**serine O-acetyltransferase (CHLRE_17g713850v5) in Chlamydomonas reinhardtii**

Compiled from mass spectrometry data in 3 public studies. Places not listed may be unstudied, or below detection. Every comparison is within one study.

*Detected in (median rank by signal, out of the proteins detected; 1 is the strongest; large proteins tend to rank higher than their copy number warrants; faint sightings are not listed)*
cultured cells  no. 4600 of 9200 (2 studies, 3400 to 5900)

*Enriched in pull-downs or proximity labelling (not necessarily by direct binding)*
uL5c-HA pull-down vs untagged control, both at 25 °C, in anti-HA pull-downs of plastid ribosomes (uL5c-HA) from Chlamydomonas reinhardtii CC-1690 cells vs anti-HA pull-downs from Chlamydomonas reinhardtii CC-1690 cells without HA-tagged protein: quantified only in L5-HA 25C (n=3)
uL5c-HA pull-down vs untagged control, both after 15 min at 40 °C, in anti-HA pull-downs of plastid ribosomes (uL5c-HA) from Chlamydomonas reinhardtii CC-1690 cells vs anti-HA pull-downs from Chlamydomonas reinhardtii CC-1690 cells without HA-tagged protein: quantified only in L5-HA 15 min heat (n=3)